**B2M (Beta-2-microglobulin), Macaca mulatta**

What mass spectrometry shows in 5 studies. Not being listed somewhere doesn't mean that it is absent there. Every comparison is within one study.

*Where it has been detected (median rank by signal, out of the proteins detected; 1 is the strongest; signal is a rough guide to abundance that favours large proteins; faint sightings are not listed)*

cerebrospinal fluid [rank 22 of 750 (1 study)]
thymus [rank 76 of 6800 (1 study)]
spleen [rank 130 of 6400 (1 study)]
ileocecum [rank 180 of 5300 (1 study)]
duodenum [rank 280 of 5900 (1 study)]
aqueous humor [rank 83 of 170 (1 study)]
cecum [rank 600 of 6500 (1 study)]
uterus [rank 540 of 4800 (1 study)]
seminal plasma [rank 340 of 1600 (1 study)]
adrenal gland [rank 770 of 7100 (1 study)]
liver [rank 660 of 4900 (1 study)]
kidney [rank 900 of 5900 (1 study)]
femoral artery [rank 720 of 3500 (1 study)]
carotid artery [rank 1400 of 4500 (1 study)]
supramarginal gyrus [rank 2200 of 6200 (1 study)]

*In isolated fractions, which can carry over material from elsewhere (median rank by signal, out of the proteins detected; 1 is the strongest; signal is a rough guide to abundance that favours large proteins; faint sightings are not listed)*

amniotic fluid, depleted of abundant proteins [rank 51 of 1300 (1 study)]